Title: BT_4395 O-GlcNAcase BT_4395, Bacteroides thetaiotaomicron

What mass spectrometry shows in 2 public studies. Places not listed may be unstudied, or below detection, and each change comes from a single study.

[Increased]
• Bacteroides thetaiotaomicron VPI-5482 cultures in minimal medium; egg-white protein vs glucose as sole carbon source: 7.1× (n=3)
• Bacteroides thetaiotaomicron VPI-5482 cultures in minimal medium; mucin vs glucose as sole carbon source: 10× (n=3)
• Bacteroides thetaiotaomicron VPI-5482 cultures in minimal medium; soy protein vs glucose as sole carbon source: 6× (n=3)
• Bacteroides thetaiotaomicron VPI-5482 cultures in minimal medium; yeast protein vs glucose as sole carbon source: 3.9× (n=3)
• Bacteroides thetaiotaomicron VPI-5482 cultures in minimal medium; egg-white protein vs yeast protein as sole carbon source: 1.8× (n=4)
• whole cells of Bacteroides thetaiotaomicron VPI-5482; rokA (glucokinase) deletion vs wild type: 2.8× (n=5)
• whole cells of Bacteroides thetaiotaomicron VPI-5482; rokA deletion in ppGpp0 background vs ppGpp0 alone: 3× (n=6)

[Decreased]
• whole cells of Bacteroides thetaiotaomicron VPI-5482; BT1221 (G6PDH) deletion vs wild type: 1.8× (n=6)